Title: CELE_F53E10.1 – MOSC domain-containing protein in Caenorhabditis elegans [P91321]

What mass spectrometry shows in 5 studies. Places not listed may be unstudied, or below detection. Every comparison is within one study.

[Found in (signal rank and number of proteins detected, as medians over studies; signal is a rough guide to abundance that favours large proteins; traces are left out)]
- whole animal | no. 1300 of 6000 (1 study)
- young adult | no. 2900 of 4900 (1 study)
- whole organism | no. 3000 of 5300 (1 study)

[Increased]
- day 15 vs day 1 of adulthood, wild type — whole adult C. elegans worms — 2.5-fold (n=4)

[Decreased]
- GCN1 mutant vs wild type, young — polysome fraction of Caenorhabditis elegans — 2.1-fold (n=3)